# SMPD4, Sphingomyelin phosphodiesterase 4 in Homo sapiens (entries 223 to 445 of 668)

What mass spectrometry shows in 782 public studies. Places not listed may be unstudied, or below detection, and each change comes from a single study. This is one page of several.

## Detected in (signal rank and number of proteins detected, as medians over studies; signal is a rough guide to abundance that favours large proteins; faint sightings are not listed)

- JeKo-1 cells — rank 2500 of 5500 (1 study)
- enteroids — rank 2600 of 6300 (1 study)
- U2OS cells — rank 2700 of 6400 (15 studies, middle half 1700 to 3100)
- HFFF-TERT fibroblasts (Homo sapiens with Human betaherpesvirus 5) — rank 2800 of 7000 (2 studies, 2500 to 3100)
- K562 cells — rank 2600 of 6200 (15 studies, middle half 2200 to 2900)
- iPSC-derived cardiomyocyte differentiation culture — rank 2200 of 4400 (1 study)
- stem cell-derived cerebral organoids — rank 2500 of 5600 (1 study)
- RMG-1 cells — rank 1700 of 2500 (1 study)
- H4 cells — rank 2400 of 5100 (1 study)
- A431 cells — rank 3000 of 8000 (2 studies, 2600 to 3400)
- monocytes — rank 1800 of 2800 (1 study)
- synovial membrane — rank 2800 of 7000 (1 study)
- A673 cells — rank 2600 of 5900 (2 studies, 1400 to 3700)
- SKOV3-IP1 cells — rank 2700 of 6300 (1 study)
- MUTZ-3 cells — rank 2200 of 4200 (1 study)
- brain endothelial cells — rank 3100 of 8500 (1 study)
- DU145 cells — rank 2700 of 6200 (2 studies, 2400 to 2900)
- H441 cells — rank 2900 of 7600 (3 studies, 2000 to 3400)
- Calu-3 cells — rank 2900 of 7400 (2 studies, 2000 to 3800)
- iPSC-derived podocytes — rank 2000 of 3400 (1 study)
- Caco-2 cells — rank 2400 of 4900 (4 studies, 2000 to 2800)
- SCaBER cells — rank 2500 of 5400 (1 study)
- C-28/I2 cells — rank 2100 of 3800 (1 study)
- monocytes (Homo sapiens with Zika virus) — rank 1800 of 2800 (1 study)
- diffuse intrinsic pontine glioma cells — rank 2000 of 3300 (1 study)
- neuroblastoma cells — rank 2100 of 3800 (1 study)
- foreskin fibroblasts — rank 2900 of 7200 (1 study)
- testis — rank 2600 of 5700 (1 study)
- breast tumor — rank 2300 of 4600 (3 studies, 1700 to 2800)
- iPSC-derived midbrain progenitor cells — rank 2800 of 6700 (1 study)
- A-498 cells — rank 3000 of 7400 (1 study)
- kidney endothelial cells — rank 3200 of 8500 (1 study)
- NCI-H2030 cells — rank 2600 of 5600 (2 studies)
- CD4+CCR6+ T cells — rank 2500 of 5000 (1 study)
- urothelial tumor cells — rank 2100 of 3700 (1 study)
- brain microvascular endothelial cells — rank 2400 of 4900 (5 studies, 1800 to 3800)
- H1299 cells — rank 3000 of 7500 (2 studies, 2400 to 3700)
- ES-2 cells — rank 2400 of 4800 (1 study)
- synovial fibroblasts — rank 2700 of 6000 (1 study)
- prostate tumor orthograft (Homo sapiens with Mus musculus) — rank 1900 of 3000 (1 study)
- midbrain organoids — rank 2800 of 6300 (1 study)
- WPMY-1 cells — rank 1900 of 3100 (1 study)
- SK-BR-3 cells — rank 2400 of 4400 (2 studies, 2300 to 2400)
- blood outgrowth endothelial cells — rank 3200 of 8300 (1 study)
- A2780 cells — rank 2800 of 6300 (2 studies, 2800 to 2900)
- craniopharyngioma — rank 2100 of 3600 (1 study)
- HFF-1 cells (Homo sapiens with Human betaherpesvirus 5) — rank 2500 of 5100 (1 study)
- prostate cancer cells — rank 3300 of 8400 (2 studies, 2900 to 3600)
- HFF-1 cells — rank 3000 of 7200 (2 studies, 2600 to 3500)
- BLM cells — rank 3100 of 7700 (1 study)
- KM12L4a cells — rank 2700 of 5600 (1 study)
- lymphoma cell lines — rank 3400 of 9100 (1 study)
- skull bone marrow — rank 2400 of 4300 (1 study)
- KURAMOCHI cells — rank 2600 of 5100 (1 study)
- prostate cancer organoids — rank 3000 of 7100 (1 study)
- GAMG cells — rank 3000 of 7000 (2 studies, 2800 to 3300)
- iPSC-derived cardiomyocytes — rank 2900 of 6400 (4 studies, 1400 to 3500)
- bile duct — rank 2500 of 4600 (1 study)
- RS4;11 cells — rank 2800 of 5800 (1 study)
- A549 cells — rank 3000 of 6700 (22 studies, middle half 2500 to 3500)
- MNT-1 cells — rank 2800 of 5800 (2 studies, 2300 to 3200)
- tumor pericytes — rank 2700 of 5600 (1 study)
- mobilized peripheral blood CD34+ cells — rank 3300 of 8300 (1 study)
- 2102Ep cells — rank 2100 of 3200 (1 study)
- trophoblast stem cells — rank 2600 of 5200 (2 studies, 2600 to 2700)
- HUVEC — rank 3000 of 6500 (5 studies, 2100 to 3600)
- lung endothelial cells — rank 3400 of 8500 (1 study)
- myotubes — rank 2600 of 4800 (1 study)
- MFM223 and MDA-MB-231 cells — rank 3100 of 6900 (1 study)
- LX-2 cells — rank 3100 of 7300 (2 studies, 2400 to 3900)
- naive T cells — rank 2700 of 5400 (1 study)
- CD34+ hematopoietic stem/progenitor cells — rank 3100 of 7000 (1 study)
- HFFF2 cells — rank 3000 of 6700 (1 study)
- colorectal cancer organoids — rank 2900 of 6300 (2 studies, 2800 to 3000)
- LS174T cells — rank 2900 of 6000 (1 study)
- MM.1S cells — rank 2800 of 5900 (5 studies, 2400 to 4300)
- SK-MEL-147 cells — rank 3300 of 8000 (1 study)
- aortic endothelial cells — rank 3400 of 8600 (1 study)
- U1 cells (Homo sapiens with Human immunodeficiency virus 1) — rank 3000 of 6400 (1 study)
- astrocytes — rank 2800 of 5600 (1 study)
- lung microvascular endothelial cells — rank 2500 of 4600 (1 study)
- BT-549 cells — rank 3200 of 7200 (2 studies, 3100 to 3200)
- U937 cells — rank 2900 of 6100 (4 studies, 2100 to 3300)
- SW1990 cells — rank 3100 of 7000 (1 study)
- T cells — rank 2600 of 4800 (4 studies, 2500 to 3800)
- ovarian tumor — rank 3200 of 7300 (3 studies, 2500 to 3500)
- CuFi-5 cells — rank 2300 of 3700 (1 study)
- T24 cells — rank 3300 of 7700 (2 studies, 2500 to 4200)
- 1BR3-hTERT cells — rank 3300 of 7400 (1 study)
- memory T cells — rank 2800 of 5500 (1 study)
- AML cells — rank 2900 of 5700 (3 studies, 2600 to 3300)
- iPSC-derived dopaminergic neurons — rank 3600 of 8800 (1 study)
- urothelial tumoroids — rank 2400 of 3800 (1 study)
- Burkitt lymphoma tumor — rank 2700 of 4900 (1 study)
- IGROV1 cells — rank 2700 of 5200 (1 study)
- SEM cells — rank 3400 of 8100 (1 study)
- astrocytes (Homo sapiens with Human immunodeficiency virus 1 with Severe acute respiratory syndrome coronavirus 2) — rank 2900 of 5600 (1 study)
- A549 cells (Homo sapiens with Simian adenovirus Y25 with Severe acute respiratory syndrome coronavirus 2) — rank 3100 of 6400 (1 study)
- HaCaT cells (Homo sapiens with Human alphaherpesvirus 1) — rank 2900 of 5800 (1 study)
- head and neck squamous cell carcinoma tumor — rank 3700 of 9200 (1 study)
- HSC-6 cells — rank 2200 of 3200 (1 study)
- colon mucosa — rank 2500 of 4100 (2 studies, 1700 to 3200)
- OVSAHO cells — rank 2700 of 5000 (1 study)
- AGS cells — rank 3100 of 6500 (2 studies, 2900 to 3300)
- liver endothelial cells — rank 3500 of 8400 (1 study)
- LM2 cells — rank 3300 of 7400 (1 study)
- cortical organoids — rank 2700 of 4900 (3 studies, 1700 to 2800)
- iPSC-derived macrophages — rank 3300 of 7200 (2 studies, 2900 to 3700)
- T2 cells — rank 2700 of 4700 (1 study)
- DAOY cells — rank 3000 of 5900 (2 studies, 2500 to 3500)
- MKL-1 cells (Homo sapiens with Merkel cell polyomavirus) — rank 2400 of 3900 (1 study)
- AsPC-1 cells — rank 3200 of 6700 (1 study)
- pancreatic stellate cells — rank 2500 of 4200 (1 study)
- exocrine pancreas — rank 3200 of 6700 (1 study)
- leukemic stem/progenitor cells — rank 3500 of 7800 (1 study)
- dentate gyrus — rank 2700 of 4900 (1 study)
- SK-N-BE(2) cells — rank 3200 of 6600 (2 studies, 2000 to 4300)
- BT-474 cells — rank 3100 of 6100 (3 studies, 1700 to 3300)
- pelvis bone marrow — rank 2900 of 5500 (1 study)
- lung tumor — rank 3200 of 6600 (3 studies, 3100 to 4400)
- HBEC3-KT cells — rank 2700 of 4600 (1 study)
- Expi293F cells — rank 2300 of 3400 (1 study)
- SCC-25 cells — rank 2200 of 3300 (1 study)
- A549-hACE2 cells (Homo sapiens with Severe acute respiratory syndrome coronavirus 2) — rank 3200 of 6700 (1 study)
- glioblastoma cells — rank 3400 of 7200 (3 studies, 2100 to 3500)
- UM-UC-3 cells — rank 2800 of 5200 (1 study)
- A549-hACE2 cells — rank 3200 of 6700 (1 study)
- THP-1 macrophages — rank 3000 of 5600 (4 studies, 1700 to 3800)
- cardiac endothelial cells — rank 3600 of 8400 (1 study)
- T-ALL cells — rank 3400 of 7500 (1 study)
- VCaP cells — rank 3100 of 6300 (2 studies, 2900 to 3400)
- LM3 cells — rank 2900 of 5300 (1 study)
- IMR-90 cells — rank 3500 of 7500 (1 study)
- CD34+ bone marrow cells — rank 2600 of 4100 (1 study)
- jejunal enteroids — rank 3300 of 6700 (1 study)
- EA.hy926 cells — rank 3600 of 7900 (2 studies, 2700 to 4400)
- WaGa cells (Homo sapiens with Merkel cell polyomavirus) — rank 2600 of 4200 (1 study)
- astrocytes (Homo sapiens with Severe acute respiratory syndrome coronavirus 2) — rank 3000 of 5600 (1 study)
- RCC4 cells — rank 3200 of 6300 (1 study)
- SK-OV-3 cells — rank 2800 of 4900 (2 studies)
- skin — rank 2600 of 4200 (4 studies, 1300 to 3500)
- Huh1 cells — rank 3100 of 5900 (2 studies, 2300 to 3900)
- neurons — rank 3100 of 5800 (1 study)
- bone marrow mesenchymal stromal cells — rank 3100 of 5800 (1 study)
- activated CD4+ T cells — rank 2400 of 3400 (1 study)
- granulosa cells — rank 2900 of 5200 (2 studies, 2100 to 3700)
- LGG275 astrocytoma cells — rank 3000 of 5300 (1 study)
- NCI-H292 cells — rank 3100 of 6000 (1 study)
- T47D cells — rank 3100 of 5900 (3 studies, 2200 to 3600)
- A549-ACE2 cells (Homo sapiens with Severe acute respiratory syndrome coronavirus 2) — rank 3100 of 5700 (3 studies, 3000 to 3100)
- HT-1080 cells — rank 2900 of 5000 (3 studies, 1700 to 3400)
- RC-K8 cells — rank 3600 of 7800 (1 study)
- QBI-293 cells — rank 3400 of 7000 (1 study)
- skin fibroblasts — rank 2400 of 3500 (1 study)
- monocyte-derived mature dendritic cells (Homo sapiens with Human alphaherpesvirus 1) — rank 2500 of 3900 (1 study)
- limbal epithelial stem cells — rank 2600 of 4100 (1 study)
- A549-ACE2 cells — rank 3100 of 5700 (3 studies, 2900 to 3300)
- placenta barrier model — rank 3400 of 7000 (1 study)
- HD-MB03 cells — rank 2700 of 4300 (2 studies, 2300 to 3100)
- NIH:OVCAR-3 cells — rank 2900 of 4900 (1 study)
- hepatocytes — rank 2900 of 5100 (1 study)
- double-positive cells — rank 3100 of 5800 (1 study)
- A549-ACE2 cells (Homo sapiens with Severe acute respiratory syndrome-related coronavirus) — rank 3100 of 5700 (1 study)
- fibroblasts (Homo sapiens with human cytomegalovirus) — rank 3400 of 6600 (1 study)
- NCI-H1975 cells — rank 3700 of 7900 (1 study)
- DLD-1 cells — rank 3400 of 6600 (5 studies, 2400 to 4100)
- bone marrow plasma cells — rank 3200 of 5900 (1 study)
- HEK293 Flp-In cells — rank 3800 of 8400 (1 study)
- A375 cells — rank 3300 of 6100 (9 studies, middle half 2600 to 3500)
- pancreatic islets — rank 3500 of 6900 (1 study)
- iPSC-derived astrocytes — rank 3500 of 6800 (4 studies, 740 to 4200)
- EBC-1 cells — rank 3500 of 7100 (1 study)
- OKF6/TERT1 cells — rank 2700 of 4100 (1 study)
- retinal pigment epithelium — rank 3600 of 7100 (1 study)
- endothelial colony forming cells — rank 3800 of 8300 (1 study)
- pluripotent stem cell-derived neurons — rank 2700 of 4100 (1 study)
- esophagus — rank 3300 of 5900 (2 studies, 2400 to 4200)
- transplanted colon organoids — rank 2900 of 4700 (1 study)
- osteosarcoma cells — rank 3600 of 7100 (1 study)
- PNT1A cells — rank 3100 of 5300 (1 study)
- LPS141 cells — rank 3500 of 6600 (1 study)
- MelJuSo cells — rank 3500 of 6700 (1 study)
- 22Rv1 cells — rank 3300 of 6000 (5 studies, 2500 to 3900)
- peripheral blood mononuclear cells — rank 3400 of 6100 (4 studies, 1700 to 4300)
- cancer-associated fibroblasts — rank 3500 of 6700 (2 studies, 3400 to 3700)
- 451Lu cells — rank 2700 of 4000 (1 study)
- blood neutrophils — rank 2900 of 4300 (3 studies, 1000 to 2900)
- dermal fibroblasts — rank 3400 of 6200 (4 studies, 2900 to 4200)
- tonsil — rank 3100 of 5000 (1 study)
- brain organoids (Homo sapiens with Oropouche virus) — rank 3200 of 5200 (1 study)
- MDA-MB-415 cells — rank 2800 of 4000 (1 study)
- colon — rank 2900 of 4400 (3 studies, 1300 to 4500)
- pancreatic stroma — rank 3200 of 5300 (1 study)
- pancreatic tumor — rank 4000 of 8200 (2 studies, 2600 to 5400)
- telencephalic organoids — rank 3400 of 5900 (1 study)
- BT40 cells — rank 3000 of 4600 (1 study)
- keratinocytes — rank 3100 of 4900 (1 study)
- pericytes — rank 3600 of 6500 (1 study)
- SNU-387 cells — rank 3500 of 6300 (2 studies, 3100 to 4000)
- vertebra — rank 3400 of 5700 (1 study)
- brain — rank 3300 of 5500 (2 studies, 2400 to 4200)
- cancer cell lines — rank 3700 of 6900 (2 studies, 3000 to 4500)
- kidney tubulointerstitium — rank 3700 of 6800 (1 study)
- giant cell tumor of bone cells — rank 3800 of 7000 (1 study)
- N/TERT keratinocytes — rank 3100 of 4700 (1 study)
- liver — rank 3300 of 5300 (3 studies, 2100 to 4800)
- blastocyst — rank 3400 of 5800 (1 study)
- A375R cells — rank 3400 of 5600 (1 study)
- HLE-B3 cells — rank 3100 of 4600 (1 study)
- kidney cortex — rank 3500 of 6200 (1 study)
- pleura — rank 3400 of 5500 (1 study)
- lung — rank 4000 of 7800 (2 studies, 2600 to 5400)
- THP-1 macrophages (Homo sapiens with Vaccinia virus) — rank 3800 of 7200 (1 study)
- ovarian carcinoma — rank 3000 of 4400 (1 study)
- HFFF-TERT fibroblasts — rank 3800 of 6900 (2 studies, 3500 to 4100)
- pelvis — rank 3400 of 5400 (1 study)
- skull — rank 3300 of 5100 (1 study)
- HFFF-TERT fibroblasts (Homo sapiens with Vaccinia virus) — rank 3800 of 6900 (2 studies, 3600 to 4000)
- bone marrow mesenchymal stem cells — rank 3800 of 7100 (1 study)
- ERα-CALUX cells — rank 3100 of 4700 (1 study)
- RPE1 cells — rank 3300 of 5100 (2 studies, 2700 to 3800)
- cholangiocytes — rank 4000 of 7500 (1 study)
- urothelial cells — rank 4000 of 7500 (1 study)